# LOC525947 – Inhibitor of carbonic anhydrase, Bos taurus [Q2HJF0]

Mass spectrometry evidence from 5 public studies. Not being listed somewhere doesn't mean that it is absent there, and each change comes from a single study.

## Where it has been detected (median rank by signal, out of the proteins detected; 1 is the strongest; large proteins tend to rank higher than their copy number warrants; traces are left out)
• blood plasma [no. 100 of 260 (1 study)]
• vitreous humor [no. 590 of 1200 (1 study)]
• submandibular gland [no. 2100 of 3100 (1 study)]
• anterior pituitary [no. 2500 of 3800 (1 study)]
• testis [no. 2900 of 4400 (1 study)]

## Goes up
• high plane of nutrition vs moderate plane of nutrition [anterior pituitary gland of 21-week-old Angus heifer calves]: 1.7x (n=12)